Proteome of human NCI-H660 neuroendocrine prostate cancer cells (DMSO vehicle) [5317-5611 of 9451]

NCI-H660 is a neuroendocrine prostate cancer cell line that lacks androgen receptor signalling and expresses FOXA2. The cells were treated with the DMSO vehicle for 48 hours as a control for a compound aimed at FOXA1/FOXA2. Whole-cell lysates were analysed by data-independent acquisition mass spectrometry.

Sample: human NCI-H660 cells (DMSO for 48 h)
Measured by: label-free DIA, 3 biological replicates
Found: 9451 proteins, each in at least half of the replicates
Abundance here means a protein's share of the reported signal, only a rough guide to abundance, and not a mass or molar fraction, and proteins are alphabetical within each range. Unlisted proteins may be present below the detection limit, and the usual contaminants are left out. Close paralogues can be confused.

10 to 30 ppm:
Actin-binding LIM protein 2 (ABLIM2) [Q6H8Q1]; Actin-binding LIM protein 3 (ABLIM3) [O94929]; AF4/FMR2 family member 1 (AFF1) [P51825]; ATPase family gene 2 protein homolog B (AFG2B) [Q9BVQ7]; Aftiphilin (AFTPH) [Q6ULP2]; Protein AHNAK2 (AHNAK2) [Q8IVF2]; A-kinase anchor protein 10, mitochondrial (AKAP10) [O43572]; 2-aminomuconic semialdehyde dehydrogenase (ALDH8A1) [Q9H2A2]; Dol-P-Glc:Glc(2)Man(9)GlcNAc(2)-PP-Dol alpha-1,2-glucosyltransferase (ALG10) [Q5BKT4]; RNA demethylase ALKBH5 (ALKBH5) [Q6P6C2]; Muellerian-inhibiting factor (AMH) [P03971]; Ankyrin repeat and LEM domain-containing protein 2 (ANKLE2) [Q86XL3]; Rho guanine nucleotide exchange factor 11 (ARHGEF11) [O15085]; ADP-ribosylation factor-like protein 15 (ARL15) [Q9NXU5]; Autophagy-related protein 13 (ATG13) [O75143]; Plasma membrane calcium-transporting ATPase 4 (ATP2B4) [P23634]; ATP synthase F(0) complex subunit j, mitochondrial (ATP5MJ) [P56378]; Betaine--homocysteine S-methyltransferase 1 (BHMT) [Q93088]; Baculoviral IAP repeat-containing protein 2 (BIRC2) [Q13490]; Basic helix-loop-helix ARNT-like protein 1 (BMAL1) [O00327].
Breast cancer type 1 susceptibility protein (BRCA1) [P38398]; Peregrin (BRPF1) [P55201]; Bromodomain and PHD finger-containing protein 3 (BRPF3) [Q9ULD4]; Serine/threonine-protein kinase BRSK2 (BRSK2) [Q8IWQ3]; C1q-related factor (C1QL1) [O75973]; Carbonic anhydrase 2 (CA2) [P00918]; Coiled-coil and C2 domain-containing protein 1B (CC2D1B) [Q5T0F9]; Cyclin-L2 (CCNL2) [Q96S94]; Cyclin-Y (CCNY) [Q8ND76]; Cyclin-dependent kinase 7 (CDK7) [P50613]; CDKN2AIP N-terminal-like protein (CDKN2AIPNL) [Q96HQ2]; Centromere protein N (CENPN) [Q96H22]; Centrosomal protein of 57 kDa (CEP57) [Q86XR8]; Glutathione-specific gamma-glutamylcyclotransferase 2 (CHAC2) [Q8WUX2]; Rab proteins geranylgeranyltransferase component A 1 (CHM) [P24386]; Cytosolic iron-sulfur assembly component 3 (CIAO3) [Q9H6Q4]; H(+)/Cl(-) exchange transporter 3 (CLCN3) [P51790]; Carboxymethylenebutenolidase homolog (CMBL) [Q96DG6]; C-Maf-inducing protein (CMIP) [Q8IY22]; Contactin-1 (CNTN1) [Q12860].
Contactin-4 (CNTN4) [Q8IWV2]; Cytochrome c oxidase assembly factor 3 homolog, mitochondrial (COA3) [Q9Y2R0]; NADPH-dependent 3-demethoxyubiquinone 3-hydroxylase, mitochondrial (COQ7) [Q99807]; Cytochrome c oxidase assembly protein COX19 (COX19) [Q49B96]; Copine-2 (CPNE2) [Q96FN4]; Centrosome and spindle pole-associated protein 1 (CSPP1) [Q1MSJ5]; Diacylglycerol lipase-beta (DAGLB) [Q8NCG7]; Serine/threonine-protein kinase DCLK2 (DCLK2) [Q8N568]; Dynactin subunit 6 (DCTN6) [O00399]; DCN1-like protein 4 (DCUN1D4) [Q92564]; Epithelial discoidin domain-containing receptor 1 (DDR1) [Q08345]; Dihydroorotate dehydrogenase (quinone), mitochondrial (DHODH) [Q02127]; Disks large-associated protein 1 (DLGAP1) [O14490]; Delta-like protein 3 (DLL3) [Q9NYJ7]; DnaJ homolog subfamily C member 16 (DNAJC16) [Q9Y2G8]; Auxilin (DNAJC6) [O75061]; Diphthine methyl ester synthase (DPH5) [Q9H2P9]; tRNA-dihydrouridine(20) synthase [NAD(P)+]-like (DUS2) [Q9NX74]; Segment polarity protein dishevelled homolog DVL-3 (DVL3) [Q92997]; Dysferlin (DYSF) [O75923].
E2F-associated phosphoprotein (EAPP) [Q56P03]; Ectodysplasin-A receptor-associated adapter protein (EDARADD) [Q8WWZ3]; Erythroid differentiation-related factor 1 (EDRF1) [Q3B7T1]; EF-hand calcium-binding domain-containing protein 7 (EFCAB7) [A8K855]; Peroxisomal bifunctional enzyme (EHHADH) [Q08426]; Elongin-A (ELOA) [Q14241]; Elongator complex protein 6 (ELP6) [Q0PNE2]; ER membrane protein complex subunit 6 (EMC6) [Q9BV81]; Echinoderm microtubule-associated protein-like 2 (EML2) [O95834]; Endonuclease domain-containing 1 protein (ENDOD1) [O94919]; DNA excision repair protein ERCC-6-like 2 (ERCC6L2) [Q5T890]; 3'-5' exoribonuclease 1 (ERI1) [Q8IV48]; Endogenous retrovirus group K member 9 Pol protein (ERVK-9) [P63128]; Separin (ESPL1) [Q14674]; Epithelial splicing regulatory protein 2 (ESRP2) [Q9H6T0]; Electron transfer flavoprotein-ubiquinone oxidoreductase, mitochondrial (ETFDH) [Q16134]; Ethanolamine kinase 1 (ETNK1) [Q9HBU6]; ETS translocation variant 3 (ETV3) [P41162]; Transcription factor ETV6 (ETV6) [P41212]; Exostosin-2 (EXT2) [Q93063].
Protein FAM185A (FAM185A) [Q8N0U4]; Protein FAM200C (FAM200C) [Q8IZ13]; Protein FAM98A (FAM98A) [Q8NCA5]; F-box/LRR-repeat protein 12 (FBXL12) [Q9NXK8]; Fibroblast growth factor-binding protein 1 (FGFBP1) [Q14512]; FHF complex subunit HOOK-interacting protein 1A (FHIP1A) [Q05DH4]; FLYWCH family member 2 (FLYWCH2) [Q96CP2]; Formin-binding protein 1-like (FNBP1L) [Q5T0N5]; Fibronectin type III domain-containing protein 10 (FNDC10) [F2Z333]; Gem-associated protein 8 (GEMIN8) [Q9NWZ8]; DNA replication complex GINS protein PSF2 (GINS2) [Q9Y248]; Beta-galactosidase-1-like protein 2 (GLB1L2) [Q8IW92]; Glycerol-3-phosphate acyltransferase 1, mitochondrial (GPAM) [Q9HCL2]; Glypican-2 (GPC2) [Q8N158]; G-protein coupled receptor family C group 5 member C (GPRC5C) [Q9NQ84]; Grainyhead-like protein 2 homolog (GRHL2) [Q6ISB3]; Glutathione S-transferase Mu 2 (GSTM2) [P28161]; Transcription initiation factor IIE subunit beta (GTF2E2) [P29084]; GTP-binding protein 8 (GTPBP8) [Q8N3Z3]; HAUS augmin-like complex subunit 4 (HAUS4) [Q9H6D7].
Haloacid dehalogenase-like hydrolase domain-containing protein 3 (HDHD3) [Q9BSH5]; E3 ubiquitin-protein ligase HECW2 (HECW2) [Q9P2P5]; Protein HEXIM2 (HEXIM2) [Q96MH2]; Iron-sulfur cluster co-chaperone protein HscB (HSCB) [Q8IWL3]; 17-beta-hydroxysteroid dehydrogenase type 6 (HSD17B6) [O14756]; Heat shock protein HSP 90-alpha A2 (HSP90AA2P) [Q14568]; Huntingtin-interacting protein K (HYPK) [Q9NX55]; Islet cell autoantigen 1 (ICA1) [Q05084]; Intraflagellar transport protein 46 homolog (IFT46) [Q9NQC8]; Intraflagellar transport protein 81 homolog (IFT81) [Q8WYA0]; Insulin-like growth factor-binding protein-like 1 (IGFBPL1) [Q8WX77]; Alpha-internexin (INA) [Q16352]; Iron-sulfur cluster assembly 2 homolog, mitochondrial (ISCA2) [Q86U28]; Transcription factor Jun (JUN) [P05412]; Histone acetyltransferase KAT6A (KAT6A) [Q92794]; Histone acetyltransferase KAT6B (KAT6B) [Q8WYB5]; E3 ubiquitin-protein ligase KCMF1 (KCMF1) [Q9P0J7]; BTB/POZ domain-containing protein KCTD5 (KCTD5) [Q9NXV2]; KH homology domain-containing protein 4 (KHDC4) [Q7Z7F0]; Protein KHNYN (KHNYN) [O15037].
Putative monooxygenase p33MONOX (KIAA1191) [Q96A73]; Kinesin-like protein KIF21A (KIF21A) [Q7Z4S6]; Ragulator complex protein LAMTOR4 (LAMTOR4) [Q0VGL1]; Phospholysine phosphohistidine inorganic pyrophosphate phosphatase (LHPP) [Q9H008]; Leukemia inhibitory factor receptor (LIFR) [P42702]; LIM domain kinase 2 (LIMK2) [P53671]; Serine/threonine-protein kinase LMTK2 (LMTK2) [Q8IWU2]; Phosphatidate phosphatase LPIN2 (LPIN2) [Q92539]; Phosphatidate phosphatase LPIN3 (LPIN3) [Q9BQK8]; Leucine-rich repeat and calponin homology domain-containing protein 4 (LRCH4) [O75427]; Alpha-2-macroglobulin receptor-associated protein (LRPAP1) [P30533]; Melanoma-associated antigen 3 (MAGEA3) [P43357]; Protein MAK16 homolog (MAK16) [Q9BXY0]; Glycoprotein endo-alpha-1,2-mannosidase-like protein (MANEAL) [Q5VSG8]; Mitogen-activated protein kinase kinase kinase 5 (MAP3K5) [Q99683]; Mitogen-activated protein kinase kinase kinase 6 (MAP3K6) [O95382]; MAP kinase-activated protein kinase 3 (MAPKAPK3) [Q16644]; Myoglobin (MB) [P02144]; Methyl-CpG-binding domain protein 4 (MBD4) [O95243]; MAP3K12-binding inhibitory protein 1 (MBIP) [Q9NS73].
Methylmalonyl-CoA epimerase, mitochondrial (MCEE) [Q96PE7]; MAPK regulated corepressor interacting protein 2 (MCRIP2) [Q9BUT9]; Microfibrillar-associated protein 1 (MFAP1) [P55081]; MAX gene-associated protein (MGA) [Q8IWI9]; Mesoderm induction early response protein 1 (MIER1) [Q8N108]; Alternative protein MKKS (MKKS) [Q9HB66]; Target of rapamycin complex subunit LST8 (MLST8) [Q9BVC4]; Molybdopterin synthase catalytic subunit (MOCS2) [O96007]; Adenylyltransferase and sulfurtransferase MOCS3 (MOCS3) [O95396]; MORC family CW-type zinc finger protein 3 (MORC3) [Q14149]; Transcription termination factor 1, mitochondrial (MTERF1) [Q99551]; Mitochondrial fission process protein 1 (MTFP1) [Q9UDX5]; Myotubularin-related protein 12 (MTMR12) [Q9C0I1]; Mitochondrial nucleoid-associated protein 1 (MTNAP1) [Q9BSJ5]; Mitotic-spindle organizing protein 1 (MZT1) [Q08AG7]; Next to BRCA1 gene 1 protein (NBR1) [Q14596]; Condensin-2 complex subunit H2 (NCAPH2) [Q6IBW4]; Protein NDRG2 (NDRG2) [Q9UN36]; Bifunctional heparan sulfate N-deacetylase/N-sulfotransferase 2 (NDST2) [P52849]; Complex I intermediate-associated protein 30, mitochondrial (NDUFAF1) [Q9Y375].
Protein NEDD1 (NEDD1) [Q8NHV4]; Sialidase-1 (NEU1) [Q99519]; Peptide-N(4)-(N-acetyl-beta-glucosaminyl)asparagine amidase (NGLY1) [Q96IV0]; NHS-like protein 3 (NHSL3) [Q9P206]; Nicotinamide/nicotinic acid mononucleotide adenylyltransferase 1 (NMNAT1) [Q9HAN9]; Nicotinamide/nicotinic acid mononucleotide adenylyltransferase 3 (NMNAT3) [Q96T66]; GATOR1 complex protein NPRL3 (NPRL3) [Q12980]; Nuclear receptor subfamily 2 group C member 2 (NR2C2) [P49116]; Nuclear receptor-binding protein 2 (NRBP2) [Q9NSY0]; Nuclear exosome regulator NRDE2 (NRDE2) [Q9H7Z3]; Non-structural maintenance of chromosomes element 4 homolog A (NSMCE4A) [Q9NXX6]; 7-methylguanosine phosphate-specific 5'-nucleotidase (NT5C3B) [Q969T7]; Nucleobindin-1 (NUCB1) [Q02818]; Kinetochore protein Nuf2 (NUF2) [Q9BZD4]; Dehydrodolichyl diphosphate synthase complex subunit NUS1 (NUS1) [Q96E22]; Occludin (OCLN) [Q16625]; Noelin (OLFM1) [Q99784]; Oxidoreductase NAD-binding domain-containing protein 1 (OXNAD1) [Q96HP4]; PAX-interacting protein 1 (PAXIP1) [Q6ZW49]; Pre-B-cell leukemia transcription factor 1 (PBX1) [P40424].
Protein-L-isoaspartate O-methyltransferase domain-containing protein 2 (PCMTD2) [Q9NV79]; Programmed cell death protein 2 (PDCD2) [Q16342]; Retinal rod rhodopsin-sensitive cGMP 3',5'-cyclic phosphodiesterase subunit delta (PDE6D) [O43924]; Geranylgeranyl transferase type-1 subunit beta (PGGT1B) [P53609]; PHD finger protein 1 (PHF1) [O43189]; Phosphatidylinositol 4-kinase beta (PI4KB) [Q9UBF8]; E3 SUMO-protein ligase PIAS4 (PIAS4) [Q8N2W9]; GPI ethanolamine phosphate transferase 1 (PIGN) [O95427]; Phosphatidylinositol 5-phosphate 4-kinase type-2 beta (PIP4K2B) [P78356]; Type 2 phosphatidylinositol 4,5-bisphosphate 4-phosphatase (PIP4P2) [Q8N4L2]; PITH domain-containing protein 1 (PITHD1) [Q9GZP4]; Lysosomal phospholipase A and acyltransferase (PLA2G15) [Q8NCC3]; Pleckstrin homology domain-containing family A member 1 (PLEKHA1) [Q9HB21]; Pleckstrin homology domain-containing family G member 3 (PLEKHG3) [A1L390]; Plexin-A1 (PLXNA1) [Q9UIW2]; Pyridoxine-5'-phosphate oxidase (PNPO) [Q9NVS9]; DNA polymerase epsilon subunit 2 (POLE2) [P56282]; DNA polymerase iota (POLI) [Q9UNA4]; DNA-directed RNA polymerases I and III subunit RPAC1 (POLR1C) [O15160]; Prolactin-releasing peptide receptor (PRLHR) [P49683].
Proline-rich protein 5 (PRR5) [P85299]; Tyrosine-protein phosphatase non-receptor type 3 (PTPN3) [P26045]; Peptidyl-tRNA hydrolase (PTRH1) [Q86Y79]; Poliovirus receptor (PVR) [P15151]; Ras-related protein Rab-39A (RAB39A) [Q14964]; Rab GTPase-binding effector protein 1 (RABEP1) [Q15276]; Cell cycle checkpoint protein RAD17 (RAD17) [O75943]; DNA repair protein RAD51 homolog 3 (RAD51C) [O43502]; DNA repair and recombination protein RAD54B (RAD54B) [Q9Y620]; Ankycorbin (RAI14) [Q9P0K7]; Ran-binding protein 10 (RANBP10) [Q6VN20]; Proto-oncogene c-Rel (REL) [Q04864]; Ral guanine nucleotide dissociation stimulator-like 2 (RGL2) [O15211]; Regulator of G-protein signaling 3 (RGS3) [P49796]; Rapamycin-insensitive companion of mTOR (RICTOR) [Q6R327]; Antiviral innate immune response receptor RIG-I (RIGI) [O95786]; RAD50-interacting protein 1 (RINT1) [Q6NUQ1]; Ribosomal oxygenase 1 (RIOX1) [Q9H6W3]; Rho family-interacting cell polarization regulator 2 (RIPOR2) [Q9Y4F9]; Regulator of microtubule dynamics protein 2 (RMDN2) [Q96LZ7].
E3 ubiquitin-protein ligase RNF167 (RNF167) [Q9H6Y7]; E3 ubiquitin-protein ligase RNF168 (RNF168) [Q8IYW5]; E3 ubiquitin-protein ligase RNF169 (RNF169) [Q8NCN4]; E3 ubiquitin-protein ligase RNF34 (RNF34) [Q969K3]; Ribosomal RNA-processing protein 7 homolog A (RRP7A) [Q9Y3A4]; Reticulon-4 receptor-like 2 (RTN4RL2) [Q86UN3]; Sterile alpha motif domain-containing protein 1 (SAMD1) [Q6SPF0]; Seizure 6-like protein (SEZ6L) [Q9BYH1]; SH3 domain-containing kinase-binding protein 1 (SH3KBP1) [Q96B97]; Leucine-rich repeat protein SHOC-2 (SHOC2) [Q9UQ13]; NAD-dependent protein deacetylase sirtuin-7 (SIRT7) [Q9NRC8]; Solute carrier family 25 member 35 (SLC25A35) [Q3KQZ1]; Sulfate transporter (SLC26A2) [P50443]; Solute carrier family 35 member E2B (SLC35E2B) [P0CK96]; Solute carrier family 45 member 4 (SLC45A4) [Q5BKX6]; Sugar transporter SWEET1 (SLC50A1) [Q9BRV3]; Sodium/hydrogen exchanger 8 (SLC9A8) [Q9Y2E8]; N-lysine methyltransferase SMYD2 (SMYD2) [Q9NRG4]; Sperm surface protein Sp17 (SPA17) [Q15506]; Spastin (SPAST) [Q9UBP0].
Msx2-interacting protein (SPEN) [Q96T58]; Sulfiredoxin-1 (SRXN1) [Q9BYN0]; Stanniocalcin-2 (STC2) [O76061]; Serine/threonine-protein kinase 38-like (STK38L) [Q9Y2H1]; Small ubiquitin-related modifier 1 (SUMO1) [P63165]; Synaptojanin-1 (SYNJ1) [O43426]; Synergin gamma (SYNRG) [Q9UMZ2]; Synaptotagmin-like protein 4 (SYTL4) [Q96C24]; Tumor-associated calcium signal transducer 2 (TACSTD2) [P09758]; Transcription initiation factor TFIID subunit 10 (TAF10) [Q12962]; Transcription initiation factor TFIID subunit 12 (TAF12) [Q16514]; Protein TANC2 (TANC2) [Q9HCD6]; TBC1 domain family member 7 (TBC1D7) [Q9P0N9]; TBC domain-containing protein kinase-like protein (TBCK) [Q8TEA7]; TRPM8 channel-associated factor 1 (TCAF1) [Q9Y4C2]; Tubulin epsilon and delta complex protein 1 (TEDC1) [Q86SX3]; Telomeric repeat-binding factor 2-interacting protein 1 (TERF2IP) [Q9NYB0]; Testis-expressed protein 30 (TEX30) [Q5JUR7]; Transcription factor CP2-like protein 1 (TFCP2L1) [Q9NZI6]; THO complex subunit 7 (THOC7) [Q6I9Y2].
Tigger transposable element-derived protein 2 (TIGD2) [Q4W5G0]; Transmembrane protein 201 (TMEM201) [Q5SNT2]; DNA topoisomerase 3-beta-1 (TOP3B) [O95985]; E3 ubiquitin-protein ligase TRIM65 (TRIM65) [Q6PJ69]; E3 ubiquitin-protein ligase TRIM9 (TRIM9) [Q9C026]; Pseudouridylate synthase TRUB2, mitochondrial (TRUB2) [O95900]; Testis-specific Y-encoded-like protein 2 (TSPYL2) [Q9H2G4]; Tetratricopeptide repeat protein 5 (TTC5) [Q8N0Z6]; Tetratricopeptide repeat protein 7A (TTC7A) [Q9ULT0]; Transcription termination factor 1 (TTF1) [Q15361]; Dolichyl-diphosphooligosaccharide--protein glycosyltransferase subunit TUSC3 (TUSC3) [Q13454]; Terminal uridylyltransferase 7 (TUT7) [Q5VYS8]; E3 ubiquitin-protein ligase UBR2 (UBR2) [Q8IWV8]; Ceramide glucosyltransferase (UGCG) [Q16739]; Uracil phosphoribosyltransferase homolog (UPRT) [Q96BW1]; Ubiquinol-cytochrome-c reductase complex assembly factor 3 (UQCC3) [Q6UW78]; Ubiquitin carboxyl-terminal hydrolase 13 (USP13) [Q92995]; Ubiquitin carboxyl-terminal hydrolase 34 (USP34) [Q70CQ2]; Serine/threonine-protein kinase VRK2 (VRK2) [Q86Y07]; WD repeat-containing protein 91 (WDR91) [A4D1P6].
Bifunctional 3'-5' exonuclease/ATP-dependent helicase WRN (WRN) [Q14191]; Exportin-6 (XPO6) [Q96QU8]; Xylosyltransferase 2 (XYLT2) [Q9H1B5]; Transcriptional regulator Kaiso (ZBTB33) [Q86T24]; Zinc finger CCCH domain-containing protein 13 (ZC3H13) [Q5T200]; Zinc finger FYVE domain-containing protein 1 (ZFYVE1) [Q9HBF4]; Zinc finger matrin-type protein 4 (ZMAT4) [Q9H898]; E3 SUMO-protein ligase ZNF451 (ZNF451) [Q9Y4E5]; Zinc finger protein 592 (ZNF592) [Q92610]; E3 ubiquitin-protein ligase ZNF598 (ZNF598) [Q86UK7]; Zinc finger protein 668 (ZNF668) [Q96K58]; Zinc finger protein 696 (ZNF696) [Q9H7X3]; Zinc finger protein 768 (ZNF768) [Q9H5H4]; Zinc finger protein 91 (ZNF91) [Q05481]; Outer kinetochore KNL1 complex subunit ZWINT (ZWINT) [O95229].